Mytilus galloprovincialis MGAL_10B069036 (E3 ubiquitin-protein ligase NRDP1) [A0A8B6DH00]

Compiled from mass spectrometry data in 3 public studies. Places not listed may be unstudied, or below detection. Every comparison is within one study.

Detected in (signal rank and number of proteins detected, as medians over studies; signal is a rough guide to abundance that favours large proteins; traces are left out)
- hemocytes | #720 of 1100 (1 study)
- gill | #1400 of 3600 (1 study)
- oocytes | #1300 of 2700 (1 study)